# Arabidopsis thaliana At1g63290 Ribulose-phosphate 3-epimerase [AT1G63290]

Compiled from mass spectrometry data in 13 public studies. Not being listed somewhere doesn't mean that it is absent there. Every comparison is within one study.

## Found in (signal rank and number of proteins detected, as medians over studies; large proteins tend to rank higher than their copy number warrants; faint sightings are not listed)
* whole plant  rank 1800 of 7700 (2 studies, 1800 to 1900)
* cultured cells  rank 1700 of 5100 (2 studies, 950 to 2500)
* seedling  rank 2000 of 6000 (6 studies, 1300 to 4000)
* rosette  rank 2100 of 4600 (2 studies, 1500 to 2600)
* seed  rank 3200 of 7800 (1 study)

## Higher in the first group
* Arabidopsis thaliana plants | nitrogen starvation vs control with nitrogen, in atg7 knockout | 1.7-fold (n=4)

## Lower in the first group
* Arabidopsis thaliana suspension cell cultures | phosphate vs phosphate-starved | 1.7-fold (n=4)
* Arabidopsis thaliana suspension cell cultures | phosphate vs phosphite | 1.9-fold (n=4)